## Rattus norvegicus Glutaredoxin-1 (Glrx)

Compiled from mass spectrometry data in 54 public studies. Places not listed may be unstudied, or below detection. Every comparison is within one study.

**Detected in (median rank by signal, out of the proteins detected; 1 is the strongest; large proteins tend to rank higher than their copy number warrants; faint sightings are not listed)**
- bone marrow mesenchymal stromal cells; no. 280 of 7300 (1 study)
- trigeminal ganglion; no. 460 of 4800 (1 study)
- spleen; no. 470 of 2600 (1 study)
- saliva; no. 200 of 360 (1 study)
- primary hepatocytes; no. 670 of 2200 (1 study)
- prostate; no. 970 of 3900 (1 study)
- skeletal muscle; no. 820 of 2600 (2 studies, 320 to 1300)
- NR8383 cells; no. 1400 of 6000 (1 study)
- liver; no. 1100 of 3300 (12 studies, middle half 960 to 1600)
- submandibular gland; no. 1300 of 4700 (1 study)
- cerebellar white matter; no. 1400 of 4900 (1 study)
- medial amygdala; no. 1300 of 4500 (1 study)
- PC12 cells; no. 1400 of 3900 (1 study)
- plantaris muscle; no. 780 of 1100 (1 study)
- neurointermediate lobe of pituitary; no. 2100 of 7400 (2 studies, 1800 to 2500)
- cerebral cortex; no. 1600 of 3900 (1 study)
- cerebellum molecular layer; no. 1800 of 5100 (1 study)
- brain; no. 1400 of 3200 (7 studies, 860 to 2200)
- spinal cord; no. 1900 of 5500 (4 studies, 1300 to 2500)
- lateral septum; no. 1900 of 3800 (1 study)
- neocortex; no. 1800 of 3300 (1 study)
- heart; no. 2200 of 4500 (4 studies, 1700 to 3100)
- INS-1E cells; no. 3300 of 10000 (1 study)
- cortical neurons; no. 1900 of 3300 (2 studies, 1300 to 2600)
- hippocampus; no. 2700 of 5600 (5 studies, 400 to 2900)
- frontal cortex; no. 2700 of 5800 (2 studies, 1400 to 3900)
- right atrium; no. 2900 of 5700 (1 study)
- left atrium; no. 2900 of 5600 (1 study)
- right ventricle; no. 2900 of 5300 (1 study)
- left ventricle; no. 2900 of 5400 (1 study)
- kidney; no. 3600 of 7300 (3 studies, 1900 to 4600)
- cardiomyocytes; no. 2700 of 4000 (1 study)
- lung; no. 3300 of 5100 (3 studies, 1500 to 5700)
- heart primordium; no. 4000 of 7200 (1 study)

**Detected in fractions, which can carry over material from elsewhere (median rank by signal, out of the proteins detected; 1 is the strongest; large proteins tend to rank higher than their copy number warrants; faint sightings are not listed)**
- INS-1E cells, cytoplasm; no. 1400 of 6800 (1 study)

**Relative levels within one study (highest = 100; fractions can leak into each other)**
- skeletal muscle 100, spleen 49, liver 28, brain 28, down to testis 2
- skeletal muscle 100, lung 25, kidney 15, testis 3
- fractions of INS-1E cells: cytoplasm 100, whole 28, nucleus 2, membranes 1

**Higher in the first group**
- TNBS-induced ulcerative colitis vs untreated control [colon tissue of rats]: 1.5× (n=3)
- dexamethasone vs untreated, both at 24 h [primary liver sinusoidal endothelial cells from male Sprague Dawley rats, cultured on collagen]: 1.3× (n=3)
- 3 h after oleic acid vs before treatment [lung tissue of rats]: 2.2× (n=3)
- 6 h after oleic acid vs before treatment [lung tissue of rats]: 1.8× (n=3)

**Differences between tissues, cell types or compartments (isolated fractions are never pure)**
- cytoplasm vs total lysate [Rattus norvegicus INS-1E cells]: 2.8× higher (n=3)
- membrane fraction vs total lysate [Rattus norvegicus INS-1E cells]: 25× lower (n=3)
- nucleus vs total lysate [Rattus norvegicus INS-1E cells]: 12× lower (n=3)
- kidney vs liver [Rattus norvegicus]: 3× lower (n=3)
- skeletal muscle vs heart [Rattus norvegicus]: 18× higher (n=8, technical repeats)
- leg muscle vs kidney [Rattus norvegicus]: 7.3× higher (n=4)
- testis vs liver, both fresh frozen [Rattus norvegicus]: 7.4× lower (n=4)